Mus musculus Cenpk (Centromere protein K)

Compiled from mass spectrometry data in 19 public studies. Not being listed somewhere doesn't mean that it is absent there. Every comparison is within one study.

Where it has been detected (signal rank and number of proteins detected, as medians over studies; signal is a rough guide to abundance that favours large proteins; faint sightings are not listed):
* B cells: rank 3100 of 7500 (1 study)
* bone marrow inflammatory monocytes: rank 3800 of 6700 (1 study)
* femur: rank 3900 of 6200 (1 study)
* CD8+ T cells: rank 4500 of 7900 (1 study)
* embryonic fibroblasts: rank 5000 of 8800 (1 study)
* forearm bone: rank 4300 of 6400 (1 study)
* blood progenitor cells: rank 5100 of 8300 (1 study)
* spermatocytes: rank 4800 of 7000 (1 study)
* somites: rank 5000 of 7500 (1 study)
* spleen: rank 5300 of 8300 (2 studies, 5000 to 5600)
* anterior presomitic mesoderm: rank 5000 of 7500 (1 study)
* ML-1 cells: rank 4900 of 7100 (1 study)
* posterior presomitic mesoderm: rank 5100 of 7400 (1 study)

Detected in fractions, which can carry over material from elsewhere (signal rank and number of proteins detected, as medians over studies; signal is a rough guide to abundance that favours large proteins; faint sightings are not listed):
* embryonic stem cells, mitotic chromosomes: rank 850 of 3100 (1 study)

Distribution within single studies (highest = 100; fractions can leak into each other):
* fractions of neural stem cells: cytosol 100, whole 66, nucleus 18

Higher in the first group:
* primary B cells from mouse lymph nodes | activated vs naive | quantified only in Activated control (n=3)
* B cells purified from lymph nodes of adult C57BL/6 mice | anti-CD40 + IL-4 (40 h) vs naive | quantified only in CD40 + IL-4 (n=3)
* B cells purified from lymph nodes of adult C57BL/6 mice | anti-IgM + anti-CD40 + IL-4 (40 h) vs naive | quantified only in IgM + CD40 + IL-4 (n=3)
* B cells purified from lymph nodes of adult C57BL/6 mice | anti-IgM + IL-4 (40 h) vs naive | quantified only in IgM + IL-4 (n=3)
* CD8+ T cells from wild-type mice | CD3/CD28 stimulation for 48 h vs not stimulated, Foxk1 knockout | 3.2x (n=4)
* immortalized mouse embryonic fibroblasts | Clpp knockout vs control, both with non-targeting siRNA | quantified only in CLPP KO (n=3)
* immortalized mouse embryonic fibroblasts | Lonp1 siRNA knockdown (48 h) vs non-targeting siRNA | quantified only in LONP1 KD (n=3)
* intestinal epithelial cells isolated from the colon of mice | wild-type Citrobacter rodentium infection vs uninfected | 1.5x (n=2)

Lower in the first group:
* splenic CD23+ B cells from mice, purified and stimulated in vitro | TLR9 ligand added vs none, in wild-type B cells stimulated with anti-IgM and anti-CD40 | 1.4x (n=4)
* splenic CD23+ B cells from mice, purified and stimulated in vitro | TLR9 ligand added vs none, in Rock1 knockout B cells stimulated with anti-IgM and anti-CD40 | 1.4x (n=4)
* tibial bone marrow of adult male C57BL/6JCrl mice | adenine-induced chronic kidney disease vs control diet, both vehicle-treated | 1.6x (n=5)
* immortalized mouse embryonic fibroblasts | Lonp1 siRNA knockdown vs non-targeting siRNA, both in Clpp knockout cells | quantified only in CLPP KO (n=3)
* mouse EPP2 pancreatic cancer cells with doxycycline-induced Cas9 | Ctu1 knockout vs control, both with 50 nM rapamycin | 2.8x (n=5)
* mouse EPP2 pancreatic cancer cells with doxycycline-induced Cas9 | 50 nM rapamycin (40 h) vs DMSO in Ctu1 knockout cells | 1.9x (n=5)
* spleen of C57BL/6J mice | 4 weeks vs 1 week of age | 2x (n=10)

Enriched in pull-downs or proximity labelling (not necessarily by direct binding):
* mitotic lysate pellet of metaphase-arrested mouse E14Tg2a embryonic stem cells | flow-sorted mitotic chromosomes vs mitotic lysate pellet | 4.3x (n=3)

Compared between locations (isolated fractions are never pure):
* mouse neural stem cells | nucleus vs whole cell input | 3.4x lower (n=4)
* mouse neural stem cells | nucleus vs cytosol | 5x lower (n=4)